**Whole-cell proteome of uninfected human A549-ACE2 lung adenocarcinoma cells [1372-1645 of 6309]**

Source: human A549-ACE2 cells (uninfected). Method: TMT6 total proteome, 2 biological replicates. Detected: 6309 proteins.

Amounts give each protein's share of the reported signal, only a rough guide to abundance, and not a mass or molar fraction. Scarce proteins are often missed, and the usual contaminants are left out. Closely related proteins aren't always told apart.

Large ribosomal subunit protein mL37 (MRPL37) [Q9BZE1]: 190 ppm; Telomeric repeat-binding factor 2 (TERF2) [Q15554]: 190 ppm; Survival of motor neuron-related-splicing factor 30 (SMNDC1) [O75940]: 190 ppm; DNA-directed RNA polymerases I, II, and III subunit RPABC1 (POLR2E) [P19388]: 190 ppm; Annexin A13 (ANXA13) [P27216]: 190 ppm; Cytochrome c1, heme protein, mitochondrial (CYC1) [P08574]: 190 ppm; Sideroflexin-1 (SFXN1) [Q9H9B4]: 190 ppm; Developmentally-regulated GTP-binding protein 1 (DRG1) [Q9Y295]: 190 ppm; Signal-induced proliferation-associated 1-like protein 3 (SIPA1L3) [O60292]: 190 ppm; Cleavage and polyadenylation specificity factor subunit 2 (CPSF2) [Q9P2I0]: 190 ppm; Forkhead box protein K1 (FOXK1) [P85037]: 190 ppm; Myosin regulatory light chain 12A (MYL12A) [J3QRS3]: 190 ppm; Complex I-20kD (NDUFS7) [F5GXJ1]: 190 ppm; AP-3 complex subunit delta-1 (AP3D1) [O14617]: 190 ppm; Spermatogenesis-associated serine-rich protein 2 (SPATS2) [Q86XZ4]: 190 ppm; Translocation protein SEC62 (SEC62) [Q99442]: 190 ppm; Transmembrane protein 214 (TMEM214) [Q6NUQ4]: 190 ppm; Protein NipSnap homolog 1 (NIPSNAP1) [Q9BPW8]: 190 ppm; Small ribosomal subunit protein uS8 (RPS15A) [P62244]: 190 ppm; UV excision repair protein RAD23 homolog B (RAD23B) [P54727]: 190 ppm; Cleavage and polyadenylation specificity factor subunit 7 (CPSF7) [Q8N684]: 190 ppm; Deoxyribonuclease TATDN1 (TATDN1) [Q6P1N9]: 190 ppm; Small nuclear ribonucleoprotein-associated proteins B and B' (SNRPB) [P14678]: 190 ppm; Zinc finger CCCH domain-containing protein 14 (ZC3H14) [Q6PJT7]: 190 ppm; Nucleoporin SEH1 (SEH1L) [Q96EE3]: 190 ppm.
59 kDa serine/threonine-protein kinase (ILK) [A0A0A0MTH3]: 190 ppm; 1-phosphatidylinositol 4,5-bisphosphate phosphodiesterase beta-3 (PLCB3) [Q01970]: 190 ppm; Rho GTPase-activating protein 35 (ARHGAP35) [Q9NRY4]: 190 ppm; SH3 and PX domain-containing protein 2B (SH3PXD2B) [A1X283]: 190 ppm; Ceramide transfer protein (CERT1) [A0A2R8Y7Q9]: 190 ppm; NBAS subunit of NRZ tethering complex (NBAS) [A2RRP1]: 190 ppm; Plakophilin-3 (PKP3) [Q9Y446]: 190 ppm; U3 small nucleolar RNA-associated protein 25 homolog (UTP25) [Q68CQ4]: 190 ppm; General transcription factor IIF subunit 2 (GTF2F2) [P13984]: 190 ppm; Protein strawberry notch homolog 1 (SBNO1) [A3KN83]: 190 ppm; Protein virilizer homolog (VIRMA) [Q69YN4]: 190 ppm; Acetyl-CoA acetyltransferase, cytosolic (ACAT2) [Q9BWD1]: 190 ppm; Aldo-keto reductase family 1 member A1 (AKR1A1) [P14550]: 190 ppm; Septin (SEPTIN11) [D6RER5]: 190 ppm; COP9 signalosome complex subunit 3 (COPS3) [Q9UNS2]: 190 ppm; Pre-mRNA-splicing factor ATP-dependent RNA helicase DHX16 (DHX16) [O60231]: 190 ppm; 5'-nucleotidase domain-containing protein 1 (NT5DC1) [Q5TFE4]: 190 ppm; DnaJ homolog subfamily C member 13 (DNAJC13) [O75165]: 190 ppm; Retinol dehydrogenase 11 (RDH11) [Q8TC12]: 190 ppm; Elongation factor-like GTPase 1 (EFL1) [Q7Z2Z2]: 190 ppm; Glutathione S-transferase LANCL1 (LANCL1) [E9PHS0]: 190 ppm; Bystin (BYSL) [Q13895]: 190 ppm; Transmembrane emp24 domain-containing protein 9 (TMED9) [Q9BVK6]: 190 ppm; Heterogeneous nuclear ribonucleoprotein D-like (HNRNPDL) [A0A087WUK2]: 190 ppm; Tyrosine-protein phosphatase non-receptor type 23 (PTPN23) [Q9H3S7]: 190 ppm.
Ras-related protein R-Ras2 (RRAS2) [P62070]: 190 ppm; Elongin-A (ELOA) [A0A024RAC6]: 190 ppm; Actin-binding protein WASF2 (WASF2) [Q9Y6W5]: 190 ppm; Chromosome alignment-maintaining phosphoprotein 1 (CHAMP1) [Q96JM3]: 190 ppm; Ribonuclease inhibitor (RNH1) [P13489]: 190 ppm; Aminoacyl tRNA synthase complex-interacting multifunctional protein 2 (AIMP2) [Q13155]: 190 ppm; Endoplasmic reticulum-Golgi intermediate compartment protein 1 (ERGIC1) [Q969X5]: 190 ppm; Ubiquitin carboxyl-terminal hydrolase 24 (USP24) [Q9UPU5]: 190 ppm; Regulator of chromosome condensation (RCC1) [C9JW69]: 190 ppm; Histone-arginine methyltransferase CARM1 (CARM1) [Q86X55]: 190 ppm; Phosphatidylinositol-binding clathrin assembly protein (PICALM) [Q13492]: 190 ppm; G patch domain-containing protein 4 (GPATCH4) [Q5T3I0]: 190 ppm; RNA polymerase-associated protein LEO1 (LEO1) [Q8WVC0]: 190 ppm; Spartin (SPART) [Q8N0X7]: 180 ppm; Actin-histidine N-methyltransferase (SETD3) [Q86TU7]: 180 ppm; Actin-related protein 2/3 complex subunit 4 (ARPC4-TTLL3) [F8WCF6]: 180 ppm; Rab GDP dissociation inhibitor alpha (GDI1) [P31150]: 180 ppm; BRCA2 and CDKN1A-interacting protein (BCCIP) [Q9P287]: 180 ppm; Golgi integral membrane protein 4 (GOLIM4) [O00461]: 180 ppm; Ferroptosis suppressor protein 1 (AIFM2) [Q9BRQ8]: 180 ppm; ATP-dependent RNA helicase DDX39A (DDX39A) [O00148]: 180 ppm; Integrin alpha-1 (ITGA1) [P56199]: 180 ppm; Cytosolic purine 5'-nucleotidase (NT5C2) [A0A6Q8PHP0]: 180 ppm; Arginine and glutamate-rich protein 1 (ARGLU1) [Q9NWB6]: 180 ppm; Acyl-CoA 6-desaturase (FADS2) [O95864]: 180 ppm.
Ribosomal RNA small subunit methyltransferase NEP1 (EMG1) [Q92979]: 180 ppm; Chromatin target of PRMT1 protein (CHTOP) [Q9Y3Y2]: 180 ppm; Glutamyl-tRNA synthetase (EARS2) [H3BTB7]: 180 ppm; SWI/SNF complex subunit SMARCC1 (SMARCC1) [Q92922]: 180 ppm; Integrin beta-5 (ITGB5) [P18084]: 180 ppm; WD repeat-containing protein 36 (WDR36) [Q8NI36]: 180 ppm; Lysine-specific histone demethylase 1A (KDM1A) [O60341]: 180 ppm; Proteasome subunit beta type-3 (PSMB3) [P49720]: 180 ppm; N-alpha-acetyltransferase 25, NatB auxiliary subunit (NAA25) [Q14CX7]: 180 ppm; PCDH9 protein (PCDH9) [B7ZM79]: 180 ppm; Ras-related protein Rab-2A (RAB2A) [P61019]: 180 ppm; Chloride channel CLIC-like protein 1 (CLCC1) [A0A6Q8PEZ7]: 180 ppm; FMR1-interacting protein NUFIP2 (NUFIP2) [Q7Z417]: 180 ppm; Transmembrane emp24 domain-containing protein 2 (TMED2) [Q15363]: 180 ppm; Phosphatidylinositol transfer protein beta isoform (PITPNB) [P48739]: 180 ppm; Lipid droplet-regulating VLDL assembly factor AUP1 (AUP1) [Q9Y679]: 180 ppm; Luc7-like protein 3 (LUC7L3) [O95232]: 180 ppm; Prefoldin subunit 2 (PFDN2) [Q9UHV9]: 180 ppm; Splicing factor 3B subunit 6 (SF3B6) [Q9Y3B4]: 180 ppm; Tubulin alpha-4A chain (TUBA4A) [P68366]: 180 ppm; Endothelin-converting enzyme 1 (ECE1) [A0A3B3ISF9]: 180 ppm; DNA primase (PRIM1) [A0A5F9ZHB6]: 180 ppm; Non-selective voltage-gated ion channel VDAC3 (VDAC3) [Q9Y277]: 180 ppm; von Willebrand factor A domain-containing protein 8 (VWA8) [A3KMH1]: 180 ppm; U3 small nucleolar RNA-associated protein 6 homolog (UTP6) [Q9NYH9]: 180 ppm.
Tyrosine-protein phosphatase non-receptor type 12 (PTPN12) [Q05209]: 180 ppm; La-related protein 7 (LARP7) [Q4G0J3]: 180 ppm; Nuclear pore complex protein Nup50 (NUP50) [Q9UKX7]: 180 ppm; RING-type E3 ubiquitin transferase (ZNF598) [H3BPG6]: 180 ppm; 26S proteasome non-ATPase regulatory subunit 4 (PSMD4) [P55036]: 180 ppm; Dolichyl-diphosphooligosaccharide--protein glycosyltransferase subunit MAGT1 (MAGT1) [A0A087WU53]: 180 ppm; Serine/threonine-protein phosphatase 6 catalytic subunit (PPP6C) [O00743]: 180 ppm; Ribosome production factor 2 homolog (RPF2) [Q9H7B2]: 180 ppm; Enoyl-CoA delta isomerase 2, mitochondrial (ECI2) [A0A0C4DGA2]: 180 ppm; Optineurin (OPTN) [Q96CV9]: 180 ppm; Leucine zipper protein 1 (LUZP1) [Q86V48]: 180 ppm; N-acylneuraminate cytidylyltransferase (CMAS) [Q8NFW8]: 180 ppm; Protein O-GlcNAcase (OGA) [O60502]: 180 ppm; DNA excision repair protein ERCC-6-like (ERCC6L) [Q2NKX8]: 180 ppm; Cytoplasmic dynein 1 light intermediate chain 1 (DYNC1LI1) [Q9Y6G9]: 180 ppm; Acyl-CoA-binding domain-containing protein 5 (ACBD5) [A0A7I2V2Y9]: 180 ppm; Anoctamin-6 (ANO6) [Q4KMQ2]: 180 ppm; Serine/threonine-protein phosphatase 4 regulatory subunit 3A (PPP4R3A) [Q6IN85]: 180 ppm; Deoxyuridine 5'-triphosphate nucleotidohydrolase, mitochondrial (DUT) [P33316]: 180 ppm; RNA-binding protein FXR2 (FXR2) [P51116]: 180 ppm; Serine/arginine-rich splicing factor 2 (SRSF2) [Q01130]: 180 ppm; ATP-dependent RNA helicase SUPV3L1, mitochondrial (SUPV3L1) [Q8IYB8]: 180 ppm; Translational activator of cytochrome c oxidase 1 (TACO1) [Q9BSH4]: 180 ppm; Small acidic protein (C11orf58) [E9PM92]: 180 ppm; Vesicle-associated membrane protein-associated protein B/C (VAPB) [O95292]: 180 ppm.
Formin-like protein 1 (FMNL1) [O95466]: 180 ppm; Protein FAM3C (FAM3C) [Q92520]: 180 ppm; Vacuolar protein sorting-associated protein 45 (VPS45) [Q9NRW7]: 180 ppm; Transmembrane 9 superfamily member (TM9SF4) [A0A0C4DFM1]: 180 ppm; Cell growth-regulating nucleolar protein (LYAR) [Q9NX58]: 180 ppm; CAP-Gly domain-containing linker protein 2 (CLIP2) [Q9UDT6]: 180 ppm; Cohesin subunit SA-2 (STAG2) [Q8N3U4]: 180 ppm; ADP-ribosylation factor 4 (ARF4) [P18085]: 180 ppm; Golgin subfamily A member 1 (GOLGA1) [Q92805]: 180 ppm; Cartilage-associated protein (CRTAP) [O75718]: 180 ppm; Proteasome activator complex subunit 1 (PSME1) [Q06323]: 180 ppm; Hepatocyte growth factor receptor (MET) [P08581]: 180 ppm; Serine/threonine-protein kinase N2 (PKN2) [Q16513]: 180 ppm; WD repeat-containing protein 43 (WDR43) [Q15061]: 180 ppm; ADP-ribosylation factor GTPase-activating protein 2 (ARFGAP2) [G5E9L0]: 180 ppm; Protein IWS1 homolog (IWS1) [Q96ST2]: 180 ppm; Serine/arginine-rich splicing factor 9 (SRSF9) [Q13242]: 180 ppm; RNA-binding protein 3 (RBM3) [P98179]: 180 ppm; Importin-9 (IPO9) [Q96P70]: 180 ppm; Twinfilin-2 (TWF2) [A0A7I2V2U8]: 180 ppm; Serine/threonine-protein phosphatase PGAM5, mitochondrial (PGAM5) [Q96HS1]: 180 ppm; Ras-related protein R-Ras (RRAS) [P10301]: 180 ppm; Transformer-2 protein homolog alpha (TRA2A) [Q13595]: 180 ppm; Intraflagellar transport protein 74 homolog (IFT74) [Q96LB3]: 180 ppm; SURP and G-patch domain-containing protein 1 (SUGP1) [Q8IWZ8]: 180 ppm.
Heterogeneous nuclear ribonucleoprotein A0 (HNRNPA0) [Q13151]: 180 ppm; Eukaryotic translation initiation factor 4E type 2 (EIF4E2) [O60573]: 180 ppm; Large ribosomal subunit protein eL31 (RPL31) [P62899]: 180 ppm; 3'-5' RNA helicase YTHDC2 (YTHDC2) [Q9H6S0]: 180 ppm; Adenylyl cyclase-associated protein (CAP2) [E9PDI2]: 180 ppm; Replication factor C subunit 5 (RFC5) [F5H5S0]: 170 ppm; Zinc finger CCCH domain-containing protein 11A (ZC3H11A) [O75152]: 170 ppm; Adenylosuccinate lyase (ADSL) [A0A0A6YY92]: 170 ppm; Bifunctional 3'-phosphoadenosine 5'-phosphosulfate synthase 2 (PAPSS2) [O95340]: 170 ppm; Serine/arginine-rich splicing factor 10 (SRSF10) [O75494]: 170 ppm; Kanadaptin (SLC4A1AP) [Q9BWU0]: 170 ppm; Dynactin subunit 2 (DCTN2) [A0A7I2V4H4]: 170 ppm; RNA-binding protein FUS (FUS) [H3BPE7]: 170 ppm; Serine palmitoyltransferase 2 (SPTLC2) [O15270]: 170 ppm; Large ribosomal subunit protein bL21m (MRPL21) [Q7Z2W9]: 170 ppm; Mitochondrial import inner membrane translocase subunit TIM50 (TIMM50) [Q3ZCQ8]: 170 ppm; Proton-translocating NAD(P)(+) transhydrogenase (NNT) [A0A590UK15]: 170 ppm; Cleavage stimulation factor subunit 1 (CSTF1) [Q05048]: 170 ppm; Structural maintenance of chromosomes protein 5 (SMC5) [Q8IY18]: 170 ppm; Epididymal secretory protein E1 (NPC2) [E7EMS2]: 170 ppm; Mucin-5AC (MUC5AC) [P98088]: 170 ppm; Protein regulator of cytokinesis 1 (PRC1) [O43663]: 170 ppm; ADP-ribosylation factor GTPase-activating protein 1 (ARFGAP1) [Q8N6T3]: 170 ppm; Formin-binding protein 4 (FNBP4) [Q8N3X1]: 170 ppm; Transmembrane emp24 domain-containing protein 10 (TMED10) [P49755]: 170 ppm.
Transmembrane 9 superfamily member 2 (TM9SF2) [Q99805]: 170 ppm; Dual specificity mitogen-activated protein kinase kinase 1 (MAP2K1) [Q02750]: 170 ppm; Small ribosomal subunit protein mS23 (MRPS23) [Q9Y3D9]: 170 ppm; Phosphoribosyl pyrophosphate synthase-associated protein 2 (PRPSAP2) [O60256]: 170 ppm; Splicing factor C9orf78 (C9orf78) [Q9NZ63]: 170 ppm; AMP deaminase 2 (AMPD2) [Q01433]: 170 ppm; Serine/threonine-protein kinase mTOR (MTOR) [P42345]: 170 ppm; Sodium/potassium-transporting ATPase subunit beta-3 (ATP1B3) [P54709]: 170 ppm; DNA-directed RNA polymerase I subunit RPA49 (POLR1E) [Q9GZS1]: 170 ppm; Probable ATP-dependent RNA helicase DDX52 (DDX52) [Q9Y2R4]: 170 ppm; Small ribosomal subunit protein eS26 (RPS26) [P62854]: 170 ppm; Complex I assembly factor ACAD9, mitochondrial (ACAD9) [Q9H845]: 170 ppm; Protein phosphatase methylesterase 1 (PPME1) [Q9Y570]: 170 ppm; Double-stranded RNA-binding protein Staufen homolog 1 (STAU1) [O95793]: 170 ppm; RNA-binding protein 47 (RBM47) [A0AV96]: 170 ppm; Aldo-keto reductase family 1 member C1 (AKR1C1) [Q04828]: 170 ppm; RNA-binding protein 26 (RBM26) [A0A087X0H9]: 170 ppm; Laminin subunit alpha-5 (LAMA5) [O15230]: 170 ppm; BCL2-associated athanogene 6 (BAG6) [A0A024RCR6]: 170 ppm; Telomerase RNA component interacting RNase (TRIR) [Q9BQ61]: 170 ppm; Probable ATP-dependent RNA helicase DDX20 (DDX20) [Q9UHI6]: 170 ppm; Rab GTPase-binding effector protein 1 (RABEP1) [Q15276]: 170 ppm; Ras-related protein Rab-13 (RAB13) [P51153]: 170 ppm; NADPH:adrenodoxin oxidoreductase, mitochondrial (FDXR) [J3QQX3]: 170 ppm; Proteasome subunit beta type-7 (PSMB7) [Q99436]: 170 ppm.
CWF19-like protein 1 (CWF19L1) [Q69YN2]: 170 ppm; Phosphatidylinositol-3-phosphatase SAC1 (SACM1L) [A0A5F9ZHN7]: 170 ppm; Rac GTPase-activating protein 1 (RACGAP1) [Q9H0H5]: 170 ppm; DUF3456 domain-containing protein (F8W031): 170 ppm; 40S ribosomal protein S5 (RPS5) [M0R0F0]: 170 ppm; ATP-binding cassette sub-family B member 7, mitochondrial (ABCB7) [A0A087WW65]: 170 ppm; Nucleoporin NUP188 (NUP188) [Q5SRE5]: 170 ppm; Protein disulfide-isomerase TMX3 (TMX3) [Q96JJ7]: 170 ppm; Tubulin-specific chaperone A (TBCA) [E5RIW3]: 170 ppm; Serine hydroxymethyltransferase, cytosolic (SHMT1) [P34896]: 170 ppm; SH3 domain-containing kinase-binding protein 1 (SH3KBP1) [Q96B97]: 170 ppm; Zinc finger CCCH domain-containing protein 4 (ZC3H4) [Q9UPT8]: 170 ppm; Exosome complex component RRP45 (EXOSC9) [D6RIY6]: 170 ppm; Ribosome-recycling factor, mitochondrial (MRRF) [Q96E11]: 170 ppm; Protein S100-A6 (S100A6) [P06703]: 170 ppm; Multifunctional procollagen lysine hydroxylase and glycosyltransferase LH3 (PLOD3) [O60568]: 170 ppm; TATA-binding protein-associated factor 2N (TAF15) [A0A075B7D9]: 170 ppm; FH1/FH2 domain-containing protein 1 (FHOD1) [Q9Y613]: 170 ppm; ARF GTPase-activating protein GIT1 (GIT1) [A0A0C4DGN6]: 170 ppm; 60S ribosomal protein L19 (RPL19) [A0A7I2YQG2]: 170 ppm; Pre-mRNA 3'-end-processing factor FIP1 (FIP1L1) [Q6UN15]: 170 ppm; Zinc phosphodiesterase ELAC protein 2 (ELAC2) [Q9BQ52]: 170 ppm; U2 small nuclear ribonucleoprotein B'' (SNRPB2) [P08579]: 170 ppm; Gamma-glutamyl hydrolase (GGH) [A0A7I2YQQ3]: 170 ppm; G-patch domain and KOW motifs-containing protein (GPKOW) [Q92917]: 170 ppm.
Heterogeneous nuclear ribonucleoprotein L-like (HNRNPLL) [B7WPG3]: 170 ppm; Acireductone dioxygenase (ADI1) [Q9BV57]: 170 ppm; Mitochondrial import receptor subunit TOM34 (TOMM34) [Q15785]: 170 ppm; cAMP-dependent protein kinase catalytic subunit alpha (PRKACA) [P17612]: 170 ppm; Inositol monophosphatase 1 (IMPA1) [P29218]: 170 ppm; Large ribosomal subunit protein mL44 (MRPL44) [Q9H9J2]: 170 ppm; Elongin-B (ELOB) [B8ZZU8]: 170 ppm; Y-box-binding protein 3 (YBX3) [P16989]: 170 ppm; Phosphoacetylglucosamine mutase (PGM3) [H0Y987]: 170 ppm; Coiled-coil domain-containing protein 86 (CCDC86) [Q9H6F5]: 170 ppm; Large ribosomal subunit protein eL36 (RPL36) [Q9Y3U8]: 170 ppm; Eukaryotic translation initiation factor 3 subunit K (EIF3K) [K7ERF1]: 170 ppm; Mitochondrial-processing peptidase subunit beta (PMPCB) [F8WEA6]: 170 ppm; Translation initiation factor IF-2, mitochondrial (MTIF2) [P46199]: 170 ppm; Transformer-2 protein homolog beta (TRA2B) [P62995]: 170 ppm; Mannosyl-oligosaccharide glucosidase (MOGS) [Q13724]: 170 ppm; Delta-1-pyrroline-5-carboxylate dehydrogenase, mitochondrial (ALDH4A1) [P30038]: 170 ppm; Serum response factor-binding protein 1 (SRFBP1) [Q8NEF9]: 170 ppm; Engulfment and cell motility protein 2 (ELMO2) [Q5JVZ5]: 170 ppm; GTPase Era, mitochondrial (ERAL1) [O75616]: 170 ppm; Protein PBDC1 (PBDC1) [Q9BVG4]: 170 ppm; 2'-5'-oligoadenylate synthase 3 (OAS3) [Q9Y6K5]: 170 ppm; Histone acetyltransferase type B catalytic subunit (HAT1) [O14929]: 170 ppm; Histone H1.0 (H1-0) [P07305]: 170 ppm; ATP synthase peripheral stalk subunit d, mitochondrial (ATP5PD) [O75947]: 170 ppm.
Serine/threonine-protein phosphatase CPPED1 (CPPED1) [Q9BRF8]: 170 ppm; Vacuolar protein-sorting-associated protein 36 (VPS36) [Q86VN1]: 170 ppm; Synaptobrevin homolog YKT6 (YKT6) [A0A7I2V4L6]: 170 ppm; Adenosine deaminase (ADA) [P00813]: 170 ppm; 26S proteasome non-ATPase regulatory subunit 9 (PSMD9) [O00233]: 160 ppm; Dihydroxyacetone phosphate acyltransferase (GNPAT) [O15228]: 160 ppm; DnaJ homolog subfamily B member 4 (DNAJB4) [Q9UDY4]: 160 ppm; cAMP-dependent protein kinase type II-alpha regulatory subunit (PRKAR2A) [P13861]: 160 ppm; Metastasis-associated protein MTA2 (MTA2) [O94776]: 160 ppm; Probable ATP-dependent RNA helicase DDX47 (DDX47) [Q9H0S4]: 160 ppm; Cold-inducible RNA-binding protein (CIRBP) [Q14011]: 160 ppm; Homogentisate 1,2-dioxygenase (HGD) [Q93099]: 160 ppm; Alpha-2-macroglobulin receptor-associated protein (LRPAP1) [P30533]: 160 ppm; Exportin-5 (XPO5) [Q9HAV4]: 160 ppm; Mediator of RNA polymerase II transcription subunit 1 (MED1) [Q15648]: 160 ppm; Transcription initiation factor IIE subunit beta (GTF2E2) [P29084]: 160 ppm; Versican core protein (VCAN) [P13611]: 160 ppm; Zinc finger protein 281 (ZNF281) [Q9Y2X9]: 160 ppm; Protein PRRC2A (PRRC2A) [P48634]: 160 ppm; Atlastin-2 (ATL2) [Q8NHH9]: 160 ppm; Torsin-1A-interacting protein 2 (TOR1AIP2) [Q8NFQ8]: 160 ppm; Acyl-coenzyme A thioesterase 2, mitochondrial (A0A087X0W7): 160 ppm; Septin (SEPTIN8) [A6NFQ9]: 160 ppm; Elongator complex protein 1 (ELP1) [A0A6Q8PEX6]: 160 ppm.